Pseudomonas aeruginosa PA14_24260 – DUF2797 domain-containing protein

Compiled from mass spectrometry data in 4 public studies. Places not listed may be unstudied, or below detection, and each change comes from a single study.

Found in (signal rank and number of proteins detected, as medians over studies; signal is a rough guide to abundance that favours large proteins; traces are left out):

  cultured cells	no. 1600 of 2600 (4 studies, 970 to 2300)

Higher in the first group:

  Pseudomonas aeruginosa UCBPP-PA14 cells in MOPS minimal medium; nutrient-replete growth vs 48 h nitrogen starvation: 2× (n=4)

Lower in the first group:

  Pseudomonas aeruginosa PA14 cells grown in metal-replete chemically defined medium; 10 µM calprotectin vs untreated: 1.9× (n=5)
  Pseudomonas aeruginosa UCBPP-PA14 cells in MOPS minimal medium; 24 h carbon starvation (after nitrogen starvation) vs 48 h nitrogen starvation: 1.8× (n=4)